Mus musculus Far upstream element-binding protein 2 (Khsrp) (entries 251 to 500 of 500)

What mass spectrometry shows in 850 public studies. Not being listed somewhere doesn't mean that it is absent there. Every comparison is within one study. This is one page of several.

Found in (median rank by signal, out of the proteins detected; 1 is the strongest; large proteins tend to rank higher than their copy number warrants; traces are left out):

• morula | #570 of 2400 (4 studies, 390 to 780)
• myeloid-derived suppressor cells | #220 of 340 (1 study)
• tibialis anterior muscle | #650 of 3000 (1 study)
• granulosa cells | #690 of 3200 (1 study)
• thoracic aorta | #810 of 4400 (2 studies, 400 to 1200)
• striatum | #850 of 4700 (11 studies, middle half 740 to 1000)
• gonadal white adipocytes | #1100 of 7600 (1 study)
• hippocampus | #800 of 4100 (46 studies, middle half 580 to 1100)
• ileum | #750 of 3600 (2 studies, 710 to 800)
• skin | #640 of 2600 (4 studies, 490 to 900)
• C2C12 myoblasts | #520 of 1700 (1 study)
• aorta | #680 of 2800 (6 studies, 460 to 900)
• paw skin | #1100 of 6900 (2 studies, 940 to 1200)
• cortex | #760 of 3400 (4 studies, 310 to 960)
• dorsal root ganglion | #1200 of 7900 (3 studies, 970 to 1200)
• hypothalamus | #840 of 3900 (9 studies, middle half 710 to 1100)
• hippocampal slice culture | #560 of 1800 (1 study)
• pericytes | #950 of 5000 (1 study)
• ventral tegmental area | #780 of 3200 (1 study)
• liver | #930 of 4500 (91 studies, middle half 640 to 1100)
• small intestine epithelium | #910 of 4200 (2 studies, 490 to 1300)
• skeletal muscle endothelial cells | #400 of 810 (1 study)
• epididymal white adipose tissue | #970 of 4600 (4 studies, 600 to 1400)
• brain endothelial cells | #790 of 3100 (7 studies, 290 to 1200)
• kidney | #1100 of 5100 (24 studies, middle half 830 to 1200)
• 4-cell embryo | #900 of 3600 (2 studies, 660 to 1100)
• prostate | #840 of 3100 (2 studies, 790 to 900)
• sciatic nerve | #1100 of 5500 (6 studies, 750 to 1800)
• heart left ventricle | #910 of 3500 (2 studies, 580 to 1200)
• small intestine | #1200 of 6000 (2 studies, 420 to 2000)
• cultured hippocampal neurons | #1000 of 4400 (1 study)
• kidney tubules | #1200 of 6100 (2 studies, 1200 to 1300)
• bone marrow-derived dendritic cells | #850 of 2900 (2 studies, 630 to 1100)
• corpus callosum | #1100 of 5100 (2 studies, 1000 to 1300)
• peripheral nerve | #870 of 2900 (1 study)
• Hoxb8-derived macrophages | #1100 of 4300 (1 study)
• aortic arch | #720 of 1900 (2 studies, 700 to 740)
• kidney (Mus musculus with Mouse kidney parvovirus) | #760 of 2100 (1 study)
• muscle | #990 of 3500 (2 studies, 890 to 1100)
• spinal cord | #950 of 3300 (5 studies, 620 to 1600)
• synovial fluid | #740 of 2000 (1 study)
• liver-recruited macrophages | #1200 of 4600 (1 study)
• motor cortex | #780 of 2100 (1 study)
• late 1-cell embryo | #1300 of 5200 (2 studies, 1100 to 1400)
• adipose tissue | #1400 of 6500 (1 study)
• mixed forebrain culture | #1000 of 3300 (1 study)
• gastric epithelial cells | #1200 of 4400 (1 study)
• lacrimal gland | #700 of 1500 (1 study)
• heart infarct border zone | #980 of 2900 (1 study)
• spinal cord macrophages | #1700 of 8400 (1 study)
• cerebrospinal fluid | #930 of 2500 (2 studies, 680 to 1200)
• oocytes | #1100 of 3600 (3 studies, 600 to 1700)
• cancer-associated fibroblasts | #1400 of 5500 (1 study)
• right ventricle | #1300 of 4800 (4 studies, 1200 to 1500)
• bone marrow-derived macrophages (Mus musculus with Mycobacterium avium) | #880 of 2100 (1 study)
• tendon | #1000 of 3000 (2 studies, 870 to 1200)
• embryo | #1400 of 5400 (2 studies, 240 to 2600)
• nucleus accumbens | #810 of 1700 (4 studies, 630 to 1500)
• brainstem | #1400 of 5000 (2 studies, 1300 to 1500)
• MII oocytes | #1400 of 5200 (2 studies, 1300 to 1500)
• brown adipose tissue | #1300 of 4300 (11 studies, middle half 1200 to 1500)
• skeletal muscle | #1200 of 3700 (8 studies, middle half 960 to 1400)
• caudate putamen | #810 of 1500 (1 study)
• tenocytes | #1700 of 6200 (1 study)
• heart | #1300 of 3700 (31 studies, middle half 970 to 1800)
• cortical thymic epithelial cells | #1200 of 2900 (1 study)
• ileum (Mus musculus with Schistosoma mansoni) | #730 of 1100 (1 study)
• muscle-tendon junction | #1300 of 3400 (1 study)
• medial forebrain bundle | #880 of 1500 (1 study)
• aortic root | #1100 of 2400 (1 study)
• soleus muscle | #1600 of 4500 (6 studies, 590 to 2000)
• left ventricle | #1600 of 4700 (6 studies, 1400 to 1800)
• blood plasma | #1200 of 2400 (1 study)
• reticulocytes | #1200 of 2500 (1 study)
• medial prefrontal cortex | #1200 of 2400 (1 study)
• ventral mesencephalon | #940 of 1500 (1 study)
• right atrium | #1900 of 5500 (2 studies, 1100 to 2700)
• left atrium | #1800 of 5300 (2 studies, 1100 to 2600)
• saliva | #1300 of 2700 (1 study)
• rectus femoris muscle | #1300 of 2700 (1 study)
• flexor digitorum brevis muscle | #1100 of 1700 (1 study)
• cardiomyocytes | #2100 of 5800 (2 studies, 1200 to 3000)
• extensor digitorum longus muscle | #1600 of 3400 (2 studies, 940 to 2300)
• blood myeloid cells | #2100 of 6000 (1 study)
• bone marrow-derived dendritic cells (Mus musculus with Murine coronavirus) | #1400 of 2600 (1 study)
• circle of Willis | #1800 of 4000 (1 study)
• sperm | #2100 of 4600 (2 studies, 1800 to 2400)
• 2-cell embryo | #1500 of 2200 (1 study)
• gastrocnemius muscle | #2100 of 3800 (4 studies, 1700 to 2200)
• oocytes and preimplantation embryos | #1700 of 2600 (1 study)
• quadriceps muscle | #2400 of 4700 (2 studies, 2300 to 2600)
• mammary xenograft tumor (Homo sapiens with Mus musculus) | #4100 of 8100 (1 study)
• hippocampal graft (Homo sapiens with Mus musculus) | #4500 of 7600 (1 study)

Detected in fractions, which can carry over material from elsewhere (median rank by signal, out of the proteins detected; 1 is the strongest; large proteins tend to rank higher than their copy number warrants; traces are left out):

• iKras PDAC cells, RNA-bound proteins (OOPS interface) | #2 of 2200 (1 study)
• early differentiated embryonic stem cells, chromatin | #55 of 4200 (1 study)
• bone marrow, membranes | #80 of 8500 (1 study)
• liver, extracellular matrix | #50 of 2800 (1 study)
• embryonic stem cells, nuclear extract | #60 of 3200 (2 studies, 41 to 78)
• embryonic stem cells, chromatin | #88 of 3200 (5 studies, 39 to 220)
• epiblast stem cells, chromatin | #100 of 4000 (1 study)
• brain, RNA-bound proteins (XRNAX) | #53 of 670 (1 study)
• retina, membranes | #140 of 4200 (1 study)
• pancreas, soluble fraction | #140 of 4000 (1 study)
• mesothelial cells, membranes | #210 of 6000 (1 study)
• dental epithelium, nucleus | #120 of 2000 (1 study)
• embryonic stem cells, nucleus | #180 of 4200 (3 studies, 130 to 320)
• cerebral cortex, synaptic fraction | #140 of 1700 (1 study)
• Engelbreth-Holm-Swarm sarcoma, extracellular matrix | #150 of 1600 (1 study)
• liver, nuclear extract | #290 of 6500 (1 study)
• embryonic stem cells, acid-extracted histones | #140 of 1200 (1 study)
• MH-S cells, extracellular vesicles | #280 of 4300 (1 study)
• retina outer nuclear layer, outer nuclear layer | #260 of 3200 (1 study)
• iKras PDAC cells, OOPS organic phase | #250 of 2600 (1 study)
• C2C12 cells, cytoplasm | #430 of 6900 (1 study)
• MC38 cells, culture medium | #220 of 1800 (1 study)
• stem cells, chromatin | #360 of 4300 (1 study)
• embryonic stem cells, cytosol | #320 of 3300 (1 study)
• hepatic stellate cells, membranes | #390 of 3900 (1 study)
• induced regulatory T cells, cell surface | #310 of 2400 (1 study)
• kidney, nuclear extract | #540 of 7200 (1 study)
• lung, nuclear extract | #560 of 7400 (1 study)
• bone marrow neutrophils, neutrophil extracellular traps | #450 of 4600 (1 study)
• liver, post-nuclear supernatant | #410 of 3800 (1 study)
• liver, nucleus | #360 of 2800 (1 study)
• cancer-associated fibroblasts, culture medium | #410 of 3400 (1 study)
• cortical neurons, membranes | #310 of 1900 (1 study)
• brain, peptide fraction (molecular weight cut-off filtrate) | #180 of 630 (1 study)
• C2C12 cells, nucleus | #540 of 5800 (1 study)
• pachytene/diplotene/diakinesis spermatocytes, chromatin | #330 of 2000 (1 study)
• pluripotent stem cells, chromatin | #550 of 5600 (1 study)
• bone marrow neutrophils, neutrophil extracellular traps (Mus musculus with SFTS virus) | #500 of 4200 (1 study)
• brown adipose tissue, mitochondria | #540 of 4300 (1 study)
• blood plasma, extracellular vesicles | #340 of 1500 (1 study)
• small intestinal epithelial cells, membranes | #720 of 6400 (1 study)
• embryonic fibroblasts, chromatin gradient fraction 4 | #400 of 1900 (1 study)
• embryonic fibroblasts, culture medium | #290 of 1000 (1 study)
• cortical cultures, culture medium | #460 of 2500 (1 study)
• cortical cultures, culture medium (Mus musculus with Human alphaherpesvirus 1) | #480 of 2600 (1 study)
• GT1-7 cells, mitochondria | #560 of 3400 (1 study)
• MIN6 cells, culture medium | #320 of 1100 (1 study)
• primary hepatocytes, culture medium | #540 of 2900 (1 study)
• RAW264.7 cells, phagosomes | #530 of 2800 (1 study)
• embryonic fibroblasts, chromatin gradient fraction 2 | #450 of 1900 (1 study)
• B16-F10 cells, protein aggregates | #390 of 1400 (1 study)
• lung, soluble fraction | #480 of 1900 (1 study)
• frontal cortex, synaptosomes | #620 of 3000 (1 study)
• fibroblasts, culture medium | #490 of 1900 (2 studies, 370 to 620)
• bone marrow, cytoplasm | #990 of 7300 (1 study)
• T-cell blasts, exosomes | #670 of 3100 (1 study)
• hippocampus, cytosol | #1100 of 7800 (1 study)
• hepatic stellate cells, cytosol | #700 of 3100 (1 study)
• SCLC cells, extracellular vesicles | #620 of 2300 (1 study)
• lung, insoluble fraction | #590 of 2000 (1 study)
• pancreatic cancer cells, culture medium | #710 of 2800 (1 study)
• primary myoblasts, cytoplasm | #840 of 3800 (1 study)
• brain, nucleus | #760 of 3100 (1 study)
• cerebral cortex, cytosol | #1300 of 8200 (1 study)
• small intestinal epithelial cells, cytosol | #1000 of 4900 (1 study)
• gastrocnemius muscle, soluble fraction | #940 of 4300 (1 study)
• GT1-7 cells, light organelle pellet | #850 of 3500 (1 study)
• astrocytes, culture medium | #860 of 3400 (1 study)
• cortical neuron soma, soma | #1100 of 5800 (1 study)
• mesothelial cells, cytosol | #990 of 4200 (1 study)
• J774 macrophages, light membranes | #860 of 3100 (1 study)
• gonadal white adipocytes, culture medium | #1300 of 6900 (1 study)
• T-cell blasts, T-cell immunological synaptosomes | #930 of 3300 (1 study)
• brain microvessels, microvascular fragments | #1900 of 9100 (1 study)
• brain endothelial cells, extracellular vesicles | #1500 of 4900 (1 study)
• liver, cytoplasm | #1700 of 6600 (1 study)
• cerebral cortex, synaptoneurosomes | #2400 of 8600 (1 study)

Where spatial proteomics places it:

• cytosol | RAW264.7 cells
• nucleus, non-chromatin | E14TG2a cells

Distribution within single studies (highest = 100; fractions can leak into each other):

• blastocyst 100, morula 27, 8-cell embryo 6
• thymus 100, spleen 72, lung 13
• blastocyst 100, morula 57, 8-cell embryo 35, 4-cell embryo 27, down to MII oocytes 10
• liver nucleus 100, brain nucleus 28, liver pericentric heterochromatin 28, brain pericentric heterochromatin 9
• tendon 100, muscle-tendon junction 48, skeletal muscle 47
• microglia 100, cultured microglia 28, BV-2 cells 24
• liver 100, kidney 88, large intestine 86, bone marrow 71, down to skeletal muscle 35
• dorsal root ganglion 100, sciatic nerve 89, paw skin 83, dorsal spinal cord 47
• fractions of neural stem cells: nucleus 100, whole 45, cytosol 35
• rod photoreceptors 100, cone photoreceptors 78, retina 39
• fractions of 4T1 cells: large extracellular vesicles 100, small extracellular vesicles 88, 2800 g pellet 76, blebbisomes 52, down to motile vesicles 4

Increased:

• trametinib plus nintedanib (3 days) vs untreated, in secreted proteins in concentrated culture supernatant of mouse 9091 pancreatic cancer cells: 2.2x (n=3)
• trametinib plus nintedanib (7 days) vs untreated, in secreted proteins in concentrated culture supernatant of mouse 9091 pancreatic cancer cells: 3.4x (n=3)
• 5 days after Trypanosoma brucei brucei infection vs before infection, in haptoglobin-knockout mice, in blood plasma of haptoglobin-knockout mice: 3.9x (n=4)
• neonatal vs normal-hearing adult, in cochleae of male BALB/c mice vs cochleae of adult male BALB/c mice: 1.7x (n=3)
• DSS colitis day 80 vs healthy, in decellularized extracellular matrix of colon from mice: 5x (n=5)
• 4 weeks high-fat diet then 4 weeks chow vs 8 weeks regular chow, in epididymal visceral white adipose tissue of mice: 2x (n=5)
• Taz knockout vs wild type, both on regular chow, in heart of mice fed regular chow or nicotinamide riboside chow: 2x (n=6)
• unilateral ureteral obstruction vs sham operation, in kidney of adult mice: 4.3x (n=5)
• Pkd1nl/nl vs wild type, in extracted fraction of kidneys from mice: 5.8x (n=4)
• late 2-cell embryo vs late 1-cell embryo, in mouse oocytes and preimplantation embryos: 1.9x (n=3)
• MYC-driven hepatocellular carcinoma (MYC on) vs normal liver (MYC off), in liver of LAP-tTA/tetO-MYC mice: 2.1x (n=9)
• Ube2h conditional knockout (Vav1-Cre) vs wild type, in sorted blood reticulocytes of mice: 1.4x (n=3)
• Maea conditional knockout (Vav1-Cre) vs wild type, in sorted blood reticulocytes of mice: 1.4x (n=2)
• Pkp2 conditional knockout vs control, in right ventricle of mice: 1.3x (n=5)
• spared nerve injury vs sham surgery, 14 days after, in sciatic nerve of 4-week-old male mice: 1.6x (n=6)
• p300/CBP double knockout (day 5) vs wild type, in tibialis anterior skeletal muscle of adult mice: 1.3x (n=3)
• smooth muscle-specific LRP1 knockout vs wild type, in superior mesenteric artery of 14-week-old mice: 2.3x (n=4)
• corneal abrasion (18 h) vs basal, in Pax6+/+ mice, in tears of adult female mice: 1.8x (n=5)
• corneal abrasion (18 h) vs basal, in Pax6+/- mutant mice, in tears of adult male mice: 2.1x (n=5)

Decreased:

• low-quality vs standard-quality feeder layer, medium at 6 h, in conditioned medium of lethally irradiated mouse 3T3-J2 fibroblast feeder cells: quantified only in SQ 6 h (n=3)
• TLR9 ligand added vs none, in wild-type B cells stimulated with anti-IgM and anti-CD40, in splenic CD23+ B cells from mice, purified and stimulated in vitro: 1.3x (n=4)
• TLR9 ligand added vs none, in Rock1 knockout B cells stimulated with anti-IgM and anti-CD40, in splenic CD23+ B cells from mice, purified and stimulated in vitro: 1.4x (n=4)
• Compound 27 Elovl1 inhibitor (5 days) vs vehicle, in cytoplasmic fraction of bone marrow cells from INR leukemic mice co-cultured with bone marrow endothelial cells: 1.6x (n=3)
• Compound 27 Elovl1 inhibitor (7 days) vs vehicle, in membrane fraction of bone marrow cells from INR leukemic mice co-cultured with bone marrow endothelial cells: 1.8x (n=3)
• CRM12 C. rodentium-attached cells (6 dpi) vs uninfected, in EpCAM+ colonic epithelial cells sorted from distal colon of C57BL/6 mice: 1.5x (n=3)
• day 4 neutrophils vs day 0 progenitors, control cells, in neutrophils differentiated from mouse Hoxb8 cells for 4 days vs mouse Hoxb8 cell-derived progenitors, before differentiation: 1.7x (n=3)
• 4 weeks vs 1 week of age, in kidney of C57BL/6J mice: 2x (n=10)
• postnatal day 10 vs day 5, in oocytes isolated from mouse ovaries: 1.6x (n=6)
• postnatal day 15 vs day 10, in oocytes isolated from mouse ovaries: 5.1x (n=6)
• beta-cell Vps41 knockout vs floxed control, in pancreatic islets of female mice: 1.5x (n=3)
• 24 h 2D culture of primary hepatocytes vs whole liver, in primary hepatocytes isolated from liver of adult male C57BL/6NTac mice and 2D-cultured vs liver of adult male C57BL/6NTac mice: 2.7x (n=8)
• DMXAA (4 h) vs DMSO, in serum-free conditioned medium of mouse RAW264.7 macrophage cells: 1.7x (n=3)

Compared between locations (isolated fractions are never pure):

• MoVes vs small EVs, in extracellular vesicles from mouse 4T1 breast cancer cells: 18x lower (n=3)
• MoVes vs large EVs, in extracellular vesicles from mouse 4T1 breast cancer cells: 26x lower (n=3)
• dentate gyrus granule cells vs CA pyramidal cells, in Mus musculus: 2.3x higher (n=2)
• dorsal spinal cord vs dorsal root ganglia, in Mus musculus: 2x lower (n=6)
• kidney vs liver, ZT4, in Mus musculus nuclear extract: 2x lower (n=3)
• lobule layer 8 vs lobule layer 1, in hepatocytes sorted by CD73 and E-cadherin from mouse liver: 1.5x higher (n=5)
• nucleus vs whole cell input, in mouse neural stem cells: 2.1x higher (n=4)
• nucleus vs cytosol, in mouse neural stem cells: 2.7x higher (n=4)
• outer nuclear layer vs photoreceptor segments, in control mice, in Mus musculus: 9.2x higher (n=6)
• TIS vs parental cell lysate, in Mus musculus T-cell blasts: 15x lower (n=3)
• TIS vs parental cell lysate, in Mus musculus T-cell blasts: 1.7x lower (n=3)
• exosomes vs parental cell lysate, in Mus musculus T-cell blasts: 4.1x lower (n=3)

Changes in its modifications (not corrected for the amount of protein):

• S126 phosphorylation (Q3U0V1): ruxolitinib and EPO vs EPO alone, wild-type JAK2, in mouse Ba/F3 pro-B cells expressing JAK2: quantified only in WT RUX+EPO (n=4)
• S126 phosphorylation (Q3U0V1): MEK inhibitor vs DMSO, in mouse Ba/F3 pro-B cells expressing JAK2 V617F: 1.8x lower (n=4)
• S130 phosphorylation (Q3U0V1): EPO vs untreated, wild-type JAK2, in mouse Ba/F3 pro-B cells expressing JAK2: 2.2x lower (n=4)
• S182 phosphorylation (Q3U0V1): chronic insulin vs untreated, both insulin-stimulated, in mouse 3T3-L1 adipocytes differentiated in culture: 1.7x higher (n=4)
• S182 phosphorylation (Q3U0V1): p38a deletion (4-hydroxytamoxifen) vs ethanol vehicle, in mouse mammary tumour cells with a conditional p38a (Mapk14) allele, SILAC-labelled cultures, phosphopeptide-enriched: 3.1x higher (n=7)
• S185 phosphorylation (Q3U0V1): chronic insulin vs untreated, both insulin-stimulated, in mouse 3T3-L1 adipocytes differentiated in culture: 1.7x higher (n=4)
• S194 phosphorylation (Q3U0V1): insulin (100 nM, 10 min) vs no insulin, in control cells, in mouse 3T3-L1 adipocytes differentiated in culture: quantified only in control insulin (n=6)
• S194 phosphorylation (Q3U0V1): insulin (100 nM, 10 min) vs no insulin, in MPQ-treated cells, in mouse 3T3-L1 adipocytes differentiated in culture: quantified only in MPQ insulin (n=4)
• S194 phosphorylation (Q3U0V1): ruxolitinib and EPO vs EPO alone, wild-type JAK2, in mouse Ba/F3 pro-B cells expressing JAK2: 2.5x lower (n=4)
• S194 phosphorylation (Q3U0V1): MEK inhibitor vs DMSO, in mouse Ba/F3 pro-B cells expressing JAK2 V617F: quantified only in MEK inhibitor (n=4)
• S194 phosphorylation (Q3U0V1): high KCl (56 mM, 5 min) vs low KCl (5.6 mM, 5 min), in cultured hippocampal neurons from mouse embryos (DIV21): 3.1x higher (n=4)
• S481 phosphorylation (Q3U0V1): dexamethasone vs untreated, both unstimulated, in mouse 3T3-L1 adipocytes differentiated in culture: 1.6x higher (n=4)
• S481 phosphorylation (Q3U0V1): JAK2 V617F vs wild-type JAK2, both untreated, in mouse Ba/F3 pro-B cells expressing JAK2: 2.7x lower (n=4)
• S481 phosphorylation (Q3U0V1): EPO vs untreated, wild-type JAK2, in mouse Ba/F3 pro-B cells expressing JAK2: 2x lower (n=4)
• S481 phosphorylation (Q3U0V1): quizartinib (24 h) vs untreated, in mouse Ba/F3 cells expressing FLT3-ITD with the insertion in the juxtamembrane domain: 1.6x higher (n=4)
• S56 phosphorylation (Q3U0V1): JAK2 V617F vs wild-type JAK2, both untreated, in mouse Ba/F3 pro-B cells expressing JAK2: quantified only in V617F untreated (n=4)
• S56 phosphorylation (Q3U0V1): EPO vs untreated, wild-type JAK2, in mouse Ba/F3 pro-B cells expressing JAK2: quantified only in WT EPO (n=4)
• S56 phosphorylation (Q3U0V1): ruxolitinib and EPO vs EPO alone, wild-type JAK2, in mouse Ba/F3 pro-B cells expressing JAK2: 1.6x lower (n=4)
• S60 phosphorylation (Q3U0V1): JAK2 V617F vs wild-type JAK2, both untreated, in mouse Ba/F3 pro-B cells expressing JAK2: 1.8x lower (n=4)
• S60 phosphorylation (Q3U0V1): ruxolitinib and EPO vs EPO alone, wild-type JAK2, in mouse Ba/F3 pro-B cells expressing JAK2: 2x lower (n=4)
• T101 phosphorylation (Q3U0V1): Ybx1 shRNA knockdown vs non-targeting shRNA, in mouse Ba/F3 pro-B cells expressing JAK2 V617F: 1.6x lower (n=4)
• T101 phosphorylation (Q3U0V1): pilocarpine-induced status epilepticus vs mock treatment, both 4 h after, diazepam given to both, in hippocampus of adult male C57BL/6N mice: 1.4x higher (n=4)
• T196 phosphorylation (Q3U0V1): high KCl (56 mM, 5 min) vs low KCl (5.6 mM, 5 min), in cultured hippocampal neurons from mouse embryos (DIV21): 3.1x higher (n=4)